== CAM1-1, Calmodulin-1 in Oryza sativa ==

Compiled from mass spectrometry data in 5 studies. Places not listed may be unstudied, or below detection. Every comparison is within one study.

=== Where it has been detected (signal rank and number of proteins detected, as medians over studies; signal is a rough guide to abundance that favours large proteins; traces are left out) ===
- shoot; no. 360 of 4300 (1 study)
- shoot (Oryza sativa with Rhizoctonia solani); no. 370 of 4300 (1 study)
- leaf; no. 1100 of 7500 (3 studies, 410 to 3300)
- anther; no. 800 of 1700 (1 study)
- seed; no. 1900 of 6000 (1 study)
- leaf (Oryza sativa with Magnaporthe oryzae); no. 1400 of 2300 (1 study)

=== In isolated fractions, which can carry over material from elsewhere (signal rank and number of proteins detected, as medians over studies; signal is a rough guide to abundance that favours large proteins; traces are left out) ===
- shoot, extracellular vesicles (Oryza sativa with Rhizoctonia solani); no. 270 of 3300 (1 study)
- shoot, extracellular vesicles; no. 400 of 3900 (1 study)

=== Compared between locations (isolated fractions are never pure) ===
- seed vs leaf [Oryza sativa]: 2x higher (n=3)